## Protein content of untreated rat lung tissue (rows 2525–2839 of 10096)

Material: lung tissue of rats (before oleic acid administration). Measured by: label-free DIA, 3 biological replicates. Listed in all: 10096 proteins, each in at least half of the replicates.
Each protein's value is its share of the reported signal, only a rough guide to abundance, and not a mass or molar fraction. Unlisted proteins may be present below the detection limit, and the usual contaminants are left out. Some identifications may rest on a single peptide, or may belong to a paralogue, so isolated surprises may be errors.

Programmed cell death protein 4 (Pdcd4): 37 ppm; tRNA N6-adenosine threonylcarbamoyltransferase (Osgep): 37 ppm; Exocyst complex component 3 (Exoc3): 37 ppm; ADP-ribose glycohydrolase MACROD1 (Macrod1): 37 ppm; FMR1 autosomal homolog 2 (Fxr2): 37 ppm; Transcriptional coactivator YAP1 (Yap1): 37 ppm; RING-type E3 ubiquitin transferase (Syvn1): 37 ppm; Rho guanine nucleotide exchange factor 2 (Arhgef2): 37 ppm; Serine/threonine-protein kinase TAO3 (Taok3): 37 ppm.
5'-AMP-activated protein kinase subunit beta-1 (Prkab1): 37 ppm; N-acetylated alpha-linked acidic dipeptidase-like 2 (Naaladl2): 37 ppm; Target of myb1 membrane trafficking protein (Tom1): 37 ppm; Vacuolar protein sorting-associated protein 53 homolog (Vps53): 37 ppm; ATP-dependent DNA helicase Q1 (Recql): 37 ppm; CUGBP Elav-like family member 1 (Celf1): 37 ppm; Protein-serine/threonine kinase (Pdk3): 37 ppm; Endoplasmic reticulum-Golgi intermediate compartment protein (Ergic1): 37 ppm; Specifically androgen-regulated gene protein (Sarg): 37 ppm.
Transmembrane protein 26 (Tmem26): 37 ppm; Coagulation factor IX (F9): 37 ppm; Thy-1 membrane glycoprotein (Thy1): 37 ppm; Integrin beta (Itgb5): 37 ppm; Activin receptor type-1-like (Acvrl1): 37 ppm; E3 ubiquitin-protein ligase listerin (Ltn1): 37 ppm; cGMP-inhibited 3',5'-cyclic phosphodiesterase 3A (Pde3a): 37 ppm; N-acetyl-alpha-glucosaminidase (Naglu): 37 ppm; General transcription factor II-I (Gtf2i): 37 ppm.
Transcription elongation factor SPT5 (Supt5h): 37 ppm; Advillin (Avil): 36 ppm; Rano class II histocompatibility antigen, B alpha chain (RT1-Ba): 36 ppm; UPF1, RNA helicase and ATPase (Upf1): 36 ppm; Asc-type amino acid transporter 1 (Slc7a10): 36 ppm; Alanyl-tRNA editing protein Aarsd1 (Aarsd1): 36 ppm; 5'-nucleotidase (Nt5e): 36 ppm; ATP-dependent Clp protease proteolytic subunit (Clpp): 36 ppm; Erythrocyte membrane protein band 4.2 (Epb42): 36 ppm.
LSM14A mRNA processing body assembly factor (Lsm14a): 36 ppm; Protein-glucosylgalactosylhydroxylysine glucosidase (Pgghg): 36 ppm; Dystroglycan 1 (Dag1): 36 ppm; Epsin-2 (Epn2): 36 ppm; ATP-dependent clpX-like chaperone, mitochondrial (Clpx): 36 ppm; Succinate dehydrogenase [ubiquinone] cytochrome b small subunit, mitochondrial (Sdhd): 36 ppm; Sarcoglycan, delta (Sgcd): 36 ppm; Smoothelin (Smtn): 36 ppm; D-aminoacyl-tRNA deacylase (Dtd1): 36 ppm.
AFG3 like matrix AAA peptidase subunit 2 (Afg3l2): 36 ppm; DNA polymerase delta interacting protein 3 (Poldip3): 36 ppm; Vacuole membrane protein 1 (Vmp1): 36 ppm; Mitochondrial Rho GTPase 2 (Rhot2): 36 ppm; Kinesin-like protein KIF2A (Kif2a): 36 ppm; Epsin-1 (Epn1): 36 ppm; Synaptosomal-associated protein 29 (Snap29): 36 ppm; DnaJ homolog subfamily C member 3 (Dnajc3): 36 ppm; WAP four-disulfide core domain protein 2 (Wfdc2): 36 ppm.
E3 ubiquitin-protein ligase (Dtx3l): 36 ppm; 4-hydroxy-2-oxoglutarate aldolase, mitochondrial (Hoga1): 36 ppm; Interleukin enhancer-binding factor 2 (Ilf2): 36 ppm; NADH-cytochrome b5 reductase 1 (Cyb5r1): 36 ppm; Integrin subunit alpha 6 (Itga6): 36 ppm; RAD21 cohesin complex component (Rad21): 36 ppm; Ribokinase (Rbks): 36 ppm; Ras-related protein Rab-34 (Rab34): 36 ppm; Unconventional myosin-XVIIIa (Myo18a): 36 ppm.
RNA ligase 1 (Q6AXM9): 36 ppm; phosphoinositide 5-phosphatase (Inpp5b): 36 ppm; Trimethyllysine dioxygenase, mitochondrial (Tmlhe): 36 ppm; FERM domain-containing protein 8 (Frmd8): 36 ppm; Amino acid transporter (Slc1a4): 36 ppm; PDZ domain-containing protein GIPC2 (Gipc2): 36 ppm; Protein phosphatase 1 regulatory subunit (Ppp1r12b): 36 ppm; H-2 class II histocompatibility antigen gamma chain (Cd74): 36 ppm; Peptidylglycine alpha-amidating monooxygenase (Pam): 36 ppm.
Nuclear pore complex protein Nup98-Nup96 (Nup98): 36 ppm; NAD kinase 2, mitochondrial (Nadk2): 36 ppm; UV excision repair protein RAD23 homolog B (Rad23b): 36 ppm; Thioredoxin reductase-like selenoprotein T (Selenot): 36 ppm; ATP-binding cassette sub-family D member 3 (Abcd3): 35 ppm; Alpha/beta hydrolase domain-containing protein 17B (Abhd17b): 35 ppm; Paraspeckle component 1 (Pspc1): 35 ppm; G protein-coupled receptor kinase 5 (Grk5): 35 ppm; Protein disulfide isomerase Creld2 (Creld2): 35 ppm.
Ubiquitin conjugating enzyme E2 Q2 (Ube2q2): 35 ppm; U1 small nuclear ribonucleoprotein C (Snrpc): 35 ppm; Dedicator of cytokinesis 4 (Dock4): 35 ppm; Arf-GAP with SH3 domain, ANK repeat and PH domain-containing protein 1 (Asap1): 35 ppm; Flap endonuclease 1 (Fen1): 35 ppm; Purkinje cell protein 4-like 1 (Pcp4l1): 35 ppm; Mitochondrial fission regulator 1-like (Mtfr1l): 35 ppm; E3 ubiquitin-protein ligase CHIP (Stub1): 35 ppm; WASH complex subunit 5 (Washc5): 35 ppm.
Proto-oncogene vav (Vav1): 35 ppm; NADH dehydrogenase [ubiquinone] iron-sulfur protein 4, mitochondrial (Ndufs4): 35 ppm; TBC1 domain family, member 17 (Tbc1d17): 35 ppm; Trafficking protein particle complex subunit 12 (Trappc12): 35 ppm; ADP-ribosyl cyclase/cyclic ADP-ribose hydrolase 2 (Bst1): 35 ppm; Ring finger protein 214 (Rnf214): 35 ppm; Pcyox1l protein (Pcyox1l): 35 ppm; UPF0598 protein C8orf82 homolog (Q642A4): 35 ppm; Ribonucleoprotein, PTB-binding 2 (Raver2): 35 ppm.
protein-tyrosine-phosphatase (Dusp23): 35 ppm; Vascular cell adhesion protein 1 (Vcam1): 35 ppm; mitogen-activated protein kinase kinase (Map2k6): 35 ppm; Endothelin-1 receptor (Ednra): 35 ppm; protein-tyrosine-phosphatase (Ptprg): 35 ppm; 3-hydroxyisobutyryl-CoA hydrolase, mitochondrial (Hibch): 35 ppm; Kynurenine--oxoglutarate transaminase 1 (Kyat1): 35 ppm; Neurochondrin (Ncdn): 35 ppm; Pleckstrin homology-like domain, family B, member 2 (Phldb2): 35 ppm.
Prolyl endopeptidase-like (Prepl): 35 ppm; Unc-119 lipid binding chaperone B (Unc119b): 35 ppm; Protein FAM234A (Fam234a): 35 ppm; Solute carrier family 12 member 2 (Slc12a2): 35 ppm; dolichyl-phosphate beta-glucosyltransferase (Alg5): 35 ppm; Adhesion G protein-coupled receptor F5 (Adgrf5): 35 ppm; CDK5 regulatory subunit-associated protein 3 (Cdk5rap3): 35 ppm; Eukaryotic translation initiation factor 4 gamma, 3 (Eif4g3): 35 ppm; Cytochrome P450 20A1 (Cyp20a1): 35 ppm.
Serine/threonine-protein kinase MARK2 (Mark2): 35 ppm; Zinc finger protein-like 1 (Zfpl1): 35 ppm; Oxysterol-binding protein (Osbpl6): 35 ppm; non-specific serine/threonine protein kinase (Tp53rka): 35 ppm; PDZ domain-containing protein GIPC1 (Gipc1): 34 ppm; Immunity-related GTPase Q (Irgq): 34 ppm; DNA replication licensing factor MCM3 (Mcm3): 34 ppm; Cohesin subunit SA (Stag2): 34 ppm; DIS3-like exonuclease 2 (Dis3l2): 34 ppm.
Ecm29 proteasome adaptor and scaffold (Ecpas): 34 ppm; WASH complex subunit 3 (Washc3): 34 ppm; Perilipin 4 (Plin4): 34 ppm; MICOS complex subunit (Apool): 34 ppm; Serine/threonine-protein kinase N2 (Pkn2): 34 ppm; ubiquitinyl hydrolase 1 (Usp39): 34 ppm; Beta-adrenergic receptor kinase 1 (Grk2): 34 ppm; Inverted formin 2 (Inf2): 34 ppm; Enhancer of mRNA-decapping protein 4 (Edc4): 34 ppm.
Lumican (Lum): 34 ppm; Eukaryotic translation initiation factor 2A (Eif2a): 34 ppm; ubiquitinyl hydrolase 1 (Usp8): 34 ppm; Phospholipase D family, member 4 (Pld4): 34 ppm; Tia1 cytotoxic granule-associated RNA binding protein-like 1 (Tial1): 34 ppm; Cyclin Y (Ccny): 34 ppm; Capicua transcriptional repressor (Cic): 34 ppm; Protein FAM151A (Fam151a): 34 ppm; Dihydropyrimidine dehydrogenase [NADP(+)] (Dpyd): 34 ppm.
non-specific serine/threonine protein kinase (Srpk2): 34 ppm; Deoxyguanosine kinase (Dguok): 34 ppm; InaD-like protein (Patj): 34 ppm; DEAD-box helicase 42 (Ddx42): 34 ppm; Vacuolar protein sorting 13 homolog C (Vps13c): 34 ppm; COMM domain containing 10 (Commd10): 34 ppm; Family with sequence similarity 114, member A2 (Fam114a2): 34 ppm; Sodium/potassium-transporting ATPase subunit alpha-2 (Atp1a2): 34 ppm; Phosphatase and actin regulator 4 (Phactr4): 34 ppm.
Protein associated with LIN7 2, MAGUK p55 family member (Pals2): 34 ppm; Iron-sulfur cluster assembly 2, pseudogene 1 (Isca2): 34 ppm; Voltage-gated potassium channel subunit beta-2 (Kcnab2): 34 ppm; Asporin (Aspn): 34 ppm; G3BP stress granule assembly factor 2 (G3bp2): 34 ppm; Supervillin (Svil): 34 ppm; Family with sequence similarity 50, member A (Fam50a): 34 ppm; AHNAK nucleoprotein (Ahnak2): 34 ppm; Ubiquitin family domain containing 1 (Ubfd1): 34 ppm.
Nuclear cap-binding protein subunit 2 (Ncbp2): 34 ppm; RCSD domain containing 1 (Rcsd1): 34 ppm; Cullin 4B (Cul4b): 34 ppm; Small ubiquitin-related modifier 1 (Sumo1): 34 ppm; MAP7 domain-containing protein 1 (Map7d1): 34 ppm; non-specific serine/threonine protein kinase (Map4k4): 34 ppm; Bis(5'-adenosyl)-triphosphatase (Fhit): 34 ppm; Tyrosine-protein phosphatase non-receptor type 13 (Ptpn13): 34 ppm; Nuclear pore complex protein Nup155 (Nup155): 34 ppm.
Cysteine desulfurase (Nfs1): 34 ppm; RUS family member 1 (Rusf1): 34 ppm; WD repeat and FYVE domain containing 1 (Wdfy1): 34 ppm; Cask-interacting protein 2 (Caskin2): 34 ppm; Syntaxin binding protein 6 (Stxbp6): 34 ppm; Pleckstrin homology domain-containing family F member 1 (Plekhf1): 34 ppm; Splicing regulatory glutamine/lysine-rich protein 1 (Srek1): 34 ppm; RNA-binding protein 4B (Rbm4b): 34 ppm; Laminin subunit alpha 2 (Lama2): 34 ppm.
SKI2 subunit of superkiller complex (Skic2): 34 ppm; Transcription factor Sp1 (Sp1): 34 ppm; Polypeptide N-acetylgalactosaminyltransferase (Galnt2): 34 ppm; Prominin 1 (Prom1): 34 ppm; Hexose-6-phosphate dehydrogenase (glucose 1-dehydrogenase) (H6pd): 34 ppm; Nucleolar protein 3 (Nol3): 34 ppm; RNA helicase (Helz2): 34 ppm; Adaptin ear-binding coat-associated protein 1 (Necap1): 34 ppm; Acyl-CoA synthetase family member 3 (Acsf3): 33 ppm.
Acyl-CoA thioesterase 9 (Acot9): 33 ppm; SH3 domain-binding protein 4 (Sh3bp4): 33 ppm; Activated CDC42 kinase 1 (Tnk2): 33 ppm; Mitochondrial ribosomal protein L12 (Mrpl12): 33 ppm; WW domain-containing adaptor with coiled-coil (Wac): 33 ppm; BAG family molecular chaperone regulator 5 (Bag5): 33 ppm; Inositol 1,4,5-trisphosphate-gated calcium channel ITPR2 (Itpr2): 33 ppm; Tyrosine-protein kinase Fgr (Fgr): 33 ppm; SAP30 binding protein (Sap30bp): 33 ppm.
long-chain-fatty-acid--CoA ligase (Slc27a4): 33 ppm; Anthrax toxin receptor (Antxr2): 33 ppm; Nischarin (Nisch): 33 ppm; Disabled homolog 2-interacting protein (Dab2ip): 33 ppm; Carnosine N-methyltransferase (Carnmt1): 33 ppm; Ribonuclease P protein subunit p29 (Pop4): 33 ppm; Sphingosine 1-phosphate receptor 1 (S1pr1): 33 ppm; Myosin-binding protein H-like (Mybphl): 33 ppm; DnaJ heat shock protein family (Hsp40) member C13 (Dnajc13): 33 ppm.
Lysophosphatidylserine lipase ABHD12 (Abhd12): 33 ppm; Serine racemase (Srr): 33 ppm; Poly (ADP-ribose) polymerase family, member 12 (Parp12): 33 ppm; Vesicle-associated membrane protein 8 (Vamp8): 33 ppm; Luc7-like protein (Luc7l3): 33 ppm; Interferon-induced protein with tetratricopeptide repeats 1 (Ifit1): 33 ppm; Glucose-6-phosphatase 3 (G6pc3): 33 ppm; STAM-binding protein (Stambp): 33 ppm; Ubiquitin conjugation factor E4 (Ube4b): 33 ppm.
Calcium load-activated calcium channel (Tmco1): 33 ppm; ATPase family AAA domain-containing protein 3A (Atad3a): 33 ppm; Zinc finger Ran-binding domain-containing protein 2 (Zranb2): 33 ppm; Ras-related protein Rab (Rab38): 33 ppm; Arginyl-tRNA--protein transferase 1 (Ate1): 33 ppm; RAB GTPase activating protein 1 (Rabgap1): 33 ppm; Tripartite motif-containing protein 3 (Trim3): 33 ppm; Antigen-presenting glycoprotein CD1d (Cd1d): 33 ppm; Hla-dmb protein (RT1-DMb): 33 ppm.
Myosin IF (Myo1f): 33 ppm; Nucleoredoxin (Nxn): 33 ppm; Golgi associated, gamma adaptin ear containing, ARF binding protein 1 (Gga1): 33 ppm; Spliceosome associated factor 3, U4/U6 recycling protein (Sart3): 33 ppm; Dynein, axonemal, assembly factor 5 (Dnaaf5): 33 ppm; Ubiquitin carboxyl-terminal hydrolase 46 (Usp46): 33 ppm; Lysine-specific demethylase (Kdm3b): 33 ppm; A-kinase anchor protein 13 (Akap13): 33 ppm; Rho GTPase-activating protein 27 (Arhgap27): 33 ppm.
Transportin 3 (Tnpo3): 33 ppm; Guided entry of tail-anchored proteins factor 4 (Get4): 33 ppm; Elongator complex protein 3 (Elp3): 33 ppm; Developmentally regulated GTP binding protein 1 (Drg1): 33 ppm; Protein sel-1 homolog 1 (Sel1l): 33 ppm; Armadillo repeat containing 6 (Armc6): 33 ppm; Death-associated protein kinase 3 (Dapk3): 33 ppm; COMM domain containing 9 (Commd9): 33 ppm; Sodium channel protein type 7 subunit alpha (Scn7a): 33 ppm.
Ras GTPase-activating protein 1 (Rasa1): 33 ppm; Carbonic anhydrase-related protein (Ca8): 33 ppm; N-acetylated alpha-linked acidic dipeptidase 2 (Naalad2): 33 ppm; ER membrane protein complex subunit 8 (Emc8): 33 ppm; Sodium-dependent serotonin transporter (Slc6a4): 33 ppm; Transducin (beta)-like 1 X-linked (Tbl1x): 33 ppm; High mobility group box 3 (Hmgb3): 33 ppm; Pre-mRNA-processing factor 6 (Prpf6): 33 ppm; Pyridine nucleotide-disulfide oxidoreductase domain-containing protein 2 (Pyroxd2): 33 ppm.
Protein farnesyltransferase/geranylgeranyltransferase type-1 subunit alpha (Fnta): 33 ppm; Integral membrane protein 2B (Itm2b): 33 ppm; Elongation factor like GTPase 1 (Efl1): 33 ppm; General transcription factor IIH subunit 2 (Gtf2h2): 33 ppm; Protein tyrosine phosphatase receptor type C-associated protein (Ptprcap): 33 ppm; Arrestin domain-containing protein 1 (Arrdc1): 33 ppm; Uridine 5'-monophosphate synthase (Umps): 33 ppm; Syntaxin-2 (Stx2): 32 ppm; Mitochondrial disaggregase (Clpb): 32 ppm.
Dr1-associated corepressor (Drap1): 32 ppm; AP-1 complex subunit mu-2 (Ap1m2): 32 ppm; NDUFA4, mitochondrial complex associated like 2 (Ndufa4l2): 32 ppm; Esco1 protein (Esco1): 32 ppm; 5-oxoprolinase (Oplah): 32 ppm; Dysferlin (Dysf): 32 ppm; Serine/arginine-rich splicing factor 6 (Srsf6): 32 ppm; Protein kinase C zeta type (Prkcz): 32 ppm; Distal membrane-arm assembly complex protein 2 (Dmac2): 32 ppm.
Junctional cadherin 5 associated (Jcad): 32 ppm; Heparan sulfate proteoglycan 2 (Hspg2): 32 ppm; Enhancer trap locus 4 (Etl4): 32 ppm; Pleckstrin homology and FYVE domain containing 2 (Plekhf2): 32 ppm; Bcl2-like 13 (Bcl2l13): 32 ppm; CYFIP-related Rac1 interactor A (Cyria): 32 ppm; VPS35 endosomal protein-sorting factor-like (Vps35l): 32 ppm; Ubiquitin-conjugating enzyme E2R 2 (Ube2r2): 32 ppm; Phosphatidylinositol 4-kinase alpha (Pi4ka): 32 ppm.
RNA binding motif protein, X-linked-like-1 (Rbmxl1/Rbmxrtl): 32 ppm; DNA-directed RNA polymerase subunit beta (Polr2b): 32 ppm; Volume-regulated anion channel subunit LRRC8A (Lrrc8a): 32 ppm; Ectonucleotide pyrophosphatase/phosphodiesterase family member 1 (Enpp1): 32 ppm; NADPH:adrenodoxin oxidoreductase, mitochondrial (Fdxr): 32 ppm; Early endosome antigen 1 (Eea1): 32 ppm; Activity-dependent neuroprotector homeobox protein (Adnp): 32 ppm; Aldo-keto reductase family 7 member A3 (Akr7a3): 32 ppm; Jupiter microtubule associated homolog 1 (Jpt1): 32 ppm.
Integral membrane protein 2C (Itm2c): 32 ppm; Double-stranded RNA-specific adenosine deaminase (Adar): 32 ppm; E3 ubiquitin-protein ligase TRIP12 (Trip12): 32 ppm; Elongator complex protein 2 (Elp2): 32 ppm; COP9 signalosome complex subunit 8 (Cops8): 32 ppm; Aldehyde dehydrogenase, cytosolic 1 (Aldh1a7): 32 ppm; peptidylprolyl isomerase (Fkbp5): 32 ppm; Carnitine O-palmitoyltransferase 1, muscle isoform (Cpt1b): 32 ppm; Acyl-coenzyme A diphosphatase NUDT19 (Nudt19): 32 ppm.
Rtf1, Paf1/RNA polymerase II complex component, homolog (S. cerevisiae) (Rtf1): 32 ppm; Peptidyl-prolyl cis-trans isomerase (ENSRNOG00000063066): 32 ppm; ADAM metallopeptidase domain 9 (Adam9): 32 ppm; Presequence protease, mitochondrial (Pitrm1): 32 ppm; Ankyrin repeat domain 13D (Ankrd13d): 32 ppm; Golgin subfamily A member 2 (Golga2): 32 ppm; RAC-alpha serine/threonine-protein kinase (Akt1): 32 ppm; CLIP-associating protein 2 (Clasp2): 31 ppm; Ras association (RalGDS/AF-6) and pleckstrin homology domains 1 (Raph1): 31 ppm.
PML nuclear body scaffold (Pml): 31 ppm; Signal transducing adaptor molecule (Stam): 31 ppm; protein-serine/threonine phosphatase (Ctdspl): 31 ppm; Actin-histidine N-methyltransferase (Setd3): 31 ppm; WD repeat-containing protein 5 (Wdr5): 31 ppm; Golgi SNAP receptor complex member 2 (Gosr2): 31 ppm; RWD domain-containing protein 1 (Rwdd1): 31 ppm; Protein kinase C and casein kinase substrate in neurons 3 (Pacsin3): 31 ppm; non-specific serine/threonine protein kinase (Dapk1): 31 ppm.